== Escherichia coli Poly(A) polymerase I (pcnB) ==

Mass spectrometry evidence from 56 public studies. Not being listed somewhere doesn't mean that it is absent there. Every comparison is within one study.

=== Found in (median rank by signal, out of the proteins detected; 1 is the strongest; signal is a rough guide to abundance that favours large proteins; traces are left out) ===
* cultured cells (Escherichia coli with Escherichia virus T7)	rank 540 of 2700 (1 study)
* cultured cells	rank 770 of 1900 (44 studies, middle half 660 to 1000)
* cultured cells (Escherichia coli with Piromyces finnis)	rank 810 of 1600 (1 study)
* cultured cells (Escherichia coli with Eggerthella lenta)	rank 900 of 1300 (1 study)
* biofilm	rank 1200 of 2100 (2 studies, 1100 to 1200)
* cultured cells (Escherichia coli with Escherichia phage hildybeyeler)	rank 1500 of 2400 (1 study)

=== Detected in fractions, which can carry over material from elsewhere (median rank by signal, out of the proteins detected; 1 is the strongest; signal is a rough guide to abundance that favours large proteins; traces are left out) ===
* cultured cells, membrane vesicles, gradient fraction 2	rank 130 of 760 (1 study)
* cultured cells, OOPS interphase	rank 160 of 1100 (1 study)
* cultured cells, 50S ribosomal subunits	rank 150 of 560 (1 study)
* cultured cells, insoluble fraction	rank 240 of 1100 (1 study)
* cultured cells, membrane vesicles, gradient fraction 10	rank 250 of 1100 (1 study)
* cultured cells, membrane vesicles	rank 330 of 1500 (1 study)
* cultured cells, membrane vesicles, gradient fraction 11	rank 410 of 1900 (1 study)
* cultured cells, membrane vesicles, gradient fraction 8	rank 430 of 2000 (1 study)
* cultured cells, membrane vesicles, gradient fraction 7	rank 470 of 2000 (1 study)
* cultured cells, membrane vesicles, gradient fraction 3	rank 430 of 1600 (1 study)
* cultured cells, membranes	rank 480 of 2000 (1 study)
* cultured cells, membrane vesicles, gradient fraction 6	rank 550 of 2000 (1 study)
* cultured cells, membrane vesicles, gradient fraction 4	rank 580 of 2000 (1 study)
* cultured cells, membrane vesicles, gradient fraction 5	rank 580 of 2000 (1 study)

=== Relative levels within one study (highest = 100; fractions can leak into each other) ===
* fractions of cultured cells: membrane vesicles, gradient fraction 2 100, membrane vesicles 57, membrane vesicles, gradient fraction 10 56, membrane vesicles, gradient fraction 8 55, down to membrane vesicles, gradient fraction 5 41

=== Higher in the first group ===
* periplasmic hGH production (Hbp signal peptide) vs empty vector [Escherichia coli W3110 Δrha cells carrying a rhamnose-inducible expression vector, grown in LB]: quantified only in Hbp-hGH (n=3)
* 45 min outgrowth vs stationary phase (0 min) [Escherichia coli K-12 cells growing in LB]: 5.7× (n=2)
* 90 min outgrowth vs stationary phase (0 min) [Escherichia coli K-12 cells growing in LB]: 22× (n=2)

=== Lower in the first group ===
* hfq deletion vs wild type [Escherichia coli K-12 MG1655 cells grown in Gutnick minimal medium and nitrogen-starved for 24 h]: 1.4× (n=3)
* evolved K4Me1 vs K4e parental strain [engineered formatotrophic Escherichia coli K4 strains]: 3.3× (n=3)

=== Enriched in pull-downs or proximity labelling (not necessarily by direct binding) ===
* Resc4 pull-down vs column without bait [soluble lysate of Escherichia coli on Ni-NTA columns]: 21× (n=2)